Title: Gallus gallus HSP90AB1 (Heat shock cognate protein HSP 90-beta)

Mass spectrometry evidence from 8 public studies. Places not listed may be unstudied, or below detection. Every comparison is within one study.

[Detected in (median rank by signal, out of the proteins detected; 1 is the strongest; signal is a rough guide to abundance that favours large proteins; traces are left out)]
* chondrogenic micromass culture [no. 57 of 5900 (1 study)]
* midbrain [no. 160 of 5800 (1 study)]
* embryonic fibroblasts [no. 110 of 2300 (1 study)]
* brain [no. 230 of 6300 (1 study)]
* DT40 cells [no. 230 of 5100 (2 studies, 200 to 260)]
* skeletal muscle [no. 290 of 1000 (1 study)]
* bursa of Fabricius (Gallus gallus with Reticuloendotheliosis virus) [no. 680 of 5600 (1 study)]
* liver [no. 460 of 1200 (1 study)]

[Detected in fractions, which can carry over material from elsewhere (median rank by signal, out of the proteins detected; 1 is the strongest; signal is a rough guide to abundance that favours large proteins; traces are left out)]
* DT40 cells, chromatin [no. 430 of 4200 (1 study)]

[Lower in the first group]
* day 15 vs day 1 of chondrogenic culture — chondrogenic micromass cultures from chicken embryonic limb bud chondroprogenitor cells — 3.3x (n=3)
* day 6 vs day 1 of chondrogenic culture — chondrogenic micromass cultures from chicken embryonic limb bud chondroprogenitor cells — 1.8x (n=3)